Danio rerio dgkaa (Diacylglycerol kinase) [A0A2R8Q6S0]

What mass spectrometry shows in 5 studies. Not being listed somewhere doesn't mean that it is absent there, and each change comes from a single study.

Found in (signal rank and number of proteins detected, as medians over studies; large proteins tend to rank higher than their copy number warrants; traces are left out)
- eye	#590 of 2700 (1 study)
- sperm	#1800 of 4700 (1 study)
- atrium	#3200 of 5300 (1 study)
- larval trunk	#3400 of 5700 (1 study)

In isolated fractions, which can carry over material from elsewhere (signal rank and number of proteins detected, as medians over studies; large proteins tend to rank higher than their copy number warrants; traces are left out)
- lens, cortex	#200 of 1600 (1 study)
- lens, nucleus	#230 of 1500 (1 study)